Zfp598 (RING-type E3 ubiquitin transferase) in Rattus norvegicus [D3ZR64]

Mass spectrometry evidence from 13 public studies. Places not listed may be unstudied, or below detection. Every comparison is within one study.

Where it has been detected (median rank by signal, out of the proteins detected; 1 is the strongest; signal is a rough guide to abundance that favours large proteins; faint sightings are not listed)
- NR8383 cells: no. 2000 of 6000 (1 study)
- cultured neuronal cells: no. 2400 of 6300 (1 study)
- heart primordium: no. 2600 of 7200 (1 study)
- primitive heart tube: no. 2700 of 7100 (1 study)
- liver: no. 2400 of 5200 (2 studies, 1400 to 3400)
- submandibular gland: no. 2400 of 4700 (1 study)
- cardiomyocytes: no. 3400 of 5500 (1 study)
- neurointermediate lobe of pituitary: no. 4200 of 7800 (1 study)
- heart: no. 4300 of 6700 (1 study)
- frontal cortex: no. 4400 of 6700 (1 study)
- INS-1E cells: no. 5600 of 10000 (1 study)
- spinal cord: no. 4800 of 7100 (1 study)
- bone marrow mesenchymal stromal cells: no. 5100 of 7300 (1 study)

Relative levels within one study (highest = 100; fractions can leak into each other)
- fractions of INS-1E cells: membranes 100, nucleus 51, whole 48, cytoplasm 16

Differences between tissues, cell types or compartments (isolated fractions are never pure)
- cytoplasm vs total lysate, in Rattus norvegicus INS-1E cells: 3.7-fold lower (n=3)
- membrane fraction vs total lysate, in Rattus norvegicus INS-1E cells: 1.7-fold higher (n=3)